FA 42:1

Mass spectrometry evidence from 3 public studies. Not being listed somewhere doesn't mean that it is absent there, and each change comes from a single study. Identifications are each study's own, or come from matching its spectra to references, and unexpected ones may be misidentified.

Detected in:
- ear skin (Mus musculus); 2 studies
- leaf (Lactuca sativa); 1 study
- feces (Mus musculus); 1 study

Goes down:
- Spade vs wild type at 10 weeks — ear skin of mice at 10 weeks of age — 2.1× (n=3)